# Culture filtrate proteins of the brown rot fungus Fomitopsis pinicola grown on quaking aspen wood

Fomitopsis pinicola is a brown rot fungus that decays wood by breaking down cellulose and hemicellulose while leaving lignin largely in place. Here it was grown in shaking liquid culture with ground quaking aspen (Populus tremuloides) wood as its only carbon source. After five days, proteins were precipitated from the filtered culture medium. This captures the enzymes the fungus releases to attack the wood.

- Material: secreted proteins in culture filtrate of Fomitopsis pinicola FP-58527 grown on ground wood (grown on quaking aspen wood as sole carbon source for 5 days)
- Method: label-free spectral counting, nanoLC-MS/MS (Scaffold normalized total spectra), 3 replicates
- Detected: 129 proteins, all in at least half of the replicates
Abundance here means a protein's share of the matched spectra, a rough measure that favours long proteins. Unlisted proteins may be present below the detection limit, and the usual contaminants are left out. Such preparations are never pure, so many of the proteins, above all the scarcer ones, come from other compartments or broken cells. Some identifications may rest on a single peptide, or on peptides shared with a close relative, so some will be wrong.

- Region_of_unknown_function_DUF1793 (1054860); 2.4%
- Region_of_unknown_function_DUF1793 (1035312); 2.3%
- Glycoside_hydrolase (160645); 2.1%
- Histidine_acid_phosphatase (55544); 2%
- Lipase (1021547); 2%
- Glycoside_hydrolase (1131187); 1.9%
- Carboxylesterase (1164600); 1.9%
- Peptidase_A1 (1024881); 1.9%
- Carboxylesterase (1156199); 1.8%
- Glycoside_hydrolase (68535); 1.8%
- Peptidase_S10 (1047340); 1.8%
- Glycoside_hydrolase (160667); 1.7%
- Aldehyde_dehydrogenase (1131909); 1.6%
- Peptidase_A1 (1029561); 1.6%
- Glycoside hydrolase (38604); 1.5%
- Glycoside_hydrolase (1025928); 1.4%
- Lipase (1021548); 1.4%
- Glycoside_hydrolase (150545); 1.4%
- D-isomer_specific_2-hydroxyacid_dehydrogenase (1039841); 1.4%
- Glycoside_hydrolase (52379); 1.3%
- Glycoside_hydrolase (156046); 1.3%
- Glycoside_hydrolase (149816); 1.3%
- Glycoside hydrolase (124342); 1.3%
- Histidine_acid_phosphatase (1022123); 1.2%
- Transaldolase (1025945); 1.2%
- Glycoside_hydrolase (1025929); 1.2%
- Peptidase_A1 (1022024); 1.1%
- Peptidase_S53 (1023152); 1.1%
- Protein_synthesis_factor (1021956); 1.1%
- Glycoside_hydrolase (160163); 1%
- Glycoside_hydrolase (1152995); 1%
- GMC oxidoreductase (1133514); 1%
- Glycoside_hydrolase (121769); 0.99%
- 6-phosphoglucote_dehydrogenase (1021897); 0.99%, seen in 2 of 3
- Glycoside_hydrolase (159947); 0.96%
- Peptidase_G1 (1022551); 0.94%
- Glycoside_hydrolase (115130); 0.93%
- Peptidase_A1 (1126854); 0.87%
- Purine_nucleoside_permease (1031334); 0.86%, seen in 2 of 3
- Glycoside_hydrolase (51598); 0.86%
- Copper radical oxidase (1024756); 0.84%
- Heat_shock_protein_70 (1021155); 0.81%
- Glycoside_hydrolase (144421); 0.81%
- Polysaccharide_deacetylase (159299); 0.77%
- Plastocyanin-like (1022156); 0.77%
- Glycoside_hydrolase (162459); 0.77%
- Alcohol_dehydrogenase (1023704); 0.76%
- FAD_linked_oxidase (90150); 0.76%
- FAD_linked_oxidase (83615); 0.73%
- Histidine_acid_phosphatase (1149042); 0.72%
- Glycoside_hydrolase (40309); 0.71%
- Calcium-binding_EF-hand (1021634); 0.71%, seen in 2 of 3
- Enolase (1026101); 0.67%
- Region_of_unknown_function_DUF1793 (1022289); 0.63%
- Thaumatin (110394); 0.63%
- Glyceraldehyde_3-phosphate_dehydrogenase (1024445); 0.6%, seen in 2 of 3
- Protein_of_unknown_function_DUF1680 (1063456); 0.59%, seen in 2 of 3
- Glycoside_hydrolase (1054649); 0.59%
- Glycoside_hydrolase (1049856); 0.59%
- Peptidase_S41 (1160890); 0.57%
- Alpha-L-arabinofuranosidase (47951); 0.57%
- Peptidase_S28 (1024511); 0.57%, seen in 2 of 3
- Lactate/malate_dehydrogenase (1024432); 0.56%, seen in 2 of 3
- Uncharacterized protein (49484); 0.53%
- Glycoside_hydrolase (154119); 0.53%
- Catalase (1147363); 0.51%, seen in 2 of 3
- Glycoside_hydrolase (129075); 0.5%
- Lysophospholipase (1017327); 0.5%
- Cupin_2 (1123842); 0.49%
- Glycoside_hydrolase (63334); 0.49%
- Purine_nucleoside_permease (1024547); 0.49%
- 159522; 0.48%
- S-adenosyl-L-homocysteine_hydrolase (1024815); 0.46%
- Nucleoside_diphosphate_kise (1021070); 0.46%
- Glutathione_S-transferase (160129); 0.46%
- Glycoside_hydrolase (161389); 0.44%
- N-glycanase (1126369); 0.44%
- Nitroreductase (1025316); 0.44%
- Glycoside_hydrolase (87728); 0.43%, seen in 2 of 3
- Thaumatin (1023010); 0.43%, seen in 2 of 3
- Dimeric_alpha-beta_barrel (1026285); 0.43%, seen in 2 of 3
- Actin/actin-like (127599); 0.43%, seen in 2 of 3
- Glycoside_hydrolase (97135); 0.42%, seen in 2 of 3
- Metallophosphoesterase (1161486); 0.42%, seen in 2 of 3
- Peptidase_A1 (38941); 0.41%
- Glycoside_hydrolase (88957); 0.4%
- Uncharacterized protein (1021506); 0.39%, seen in 2 of 3
- Glutathione_S-transferase (161269); 0.38%, seen in 2 of 3
- Uncharacterized protein (1025780); 0.37%, seen in 2 of 3
- Heat_shock_protein_Hsp90 (1109676); 0.37%, seen in 2 of 3
- Catalase (129808); 0.36%, seen in 2 of 3
- Glycoside_hydrolase (161682); 0.36%, seen in 2 of 3
- Heat_shock_protein_70 (1054958); 0.36%
- Peptidase_A1 (1029041); 0.36%
- Carboxylesterase (1119394); 0.36%
- Peptidase_A1 (1013336); 0.34%, seen in 2 of 3
- SGNH hydrolase type esterase domain (1157607); 0.34%, seen in 2 of 3
- Carboxylesterase (1059299); 0.33%, seen in 2 of 3
- Dimeric_alpha-beta_barrel (1023601); 0.33%, seen in 2 of 3
- Methionine_synthase (1022298); 0.33%, seen in 2 of 3
- Uncharacterized protein (1131243); 0.33%, seen in 2 of 3
- Heat_shock_protein_70 (1021055); 0.31%
- Amine oxidase (1132378); 0.31%
- Uncharacterized protein (160517); 0.3%, seen in 2 of 3
- Multicopper_oxidase (51906); 0.3%, seen in 2 of 3
- Manganese_and_iron_superoxide_dismutase (1025222); 0.29%, seen in 2 of 3
- Peptidase_S53 (1025391); 0.29%, seen in 2 of 3
- Peptidase_A1 (1023268); 0.29%, seen in 2 of 3
- Uncharacterized protein (1059432); 0.29%, seen in 2 of 3
- Uncharacterized protein (1118875); 0.29%, seen in 2 of 3
- Uncharacterized protein (1026608); 0.26%, seen in 2 of 3
- Histidine_acid_phosphatase (1049360); 0.24%, seen in 2 of 3
- Thioredoxin-related (1024202); 0.24%, seen in 2 of 3
- Ribonuclease_T2 (1023228); 0.23%, seen in 2 of 3
- Glycoside_hydrolase (161353); 0.23%, seen in 2 of 3
- Uncharacterized protein (1051909); 0.23%, seen in 2 of 3
- Peptidase_S53 (1025983); 0.23%, seen in 2 of 3
- Peptidase_S8_and_S53 (1022793); 0.23%, seen in 2 of 3
- Short-chain_dehydrogenase/reductase_SDR (120251); 0.23%, seen in 2 of 3
- Aldo/keto_reductase (1022863); 0.19%, seen in 2 of 3
- Glycoside_hydrolase (49235); 0.19%, seen in 2 of 3
- Polysaccharide_deacetylase (148786); 0.19%, seen in 2 of 3
- MD-2-related_lipid-recognition (1035083); 0.19%, seen in 2 of 3
- R_recognition_motif (1022753); 0.19%, seen in 2 of 3
- Uncharacterized protein (1021224); 0.19%, seen in 2 of 3
- Glycoside_hydrolase (281606); 0.19%, seen in 2 of 3
- Alpha-D-phosphohexomutase (1022996); 0.19%, seen in 2 of 3
- Redoxin (1169842); 0.19%, seen in 2 of 3
- Carbohydrate esterase (58292); 0.19%, seen in 2 of 3

Glycoside hydrolases make up much of the list, alongside aspartic (A1) peptidases, serine carboxypeptidases, carboxylesterases, lipases and acid phosphatases, consistent with a lignocellulose-degrading secretome. Proteins are named only by their predicted domain, so many distinct proteins share a label such as Glycoside_hydrolase. Values are each protein's percentage share of the sample's spectra, not absolute amounts. Intracellular proteins such as HSP70, transaldolase and 6-phosphogluconate dehydrogenase also appear, probably from some hyphal lysis.